Pseudomonas putida PP_3166 Catechol 1,2-dioxygenase

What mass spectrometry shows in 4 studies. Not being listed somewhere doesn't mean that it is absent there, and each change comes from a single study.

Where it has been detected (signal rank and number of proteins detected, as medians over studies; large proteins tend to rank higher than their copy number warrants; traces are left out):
* cultured cells; rank 880 of 1800 (4 studies, 530 to 1100)

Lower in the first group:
* evolved strain LSM1 vs parental strain JE3692, both in glucose minimal medium [cells of engineered Pseudomonas putida KT2440 strains]: quantified only in Parental glucose (n=4)
* evolved strain LSM1 vs parental strain JE3692, both in high sugar mixture medium [cells of engineered Pseudomonas putida KT2440 strains]: quantified only in Parental sugar mix (n=4)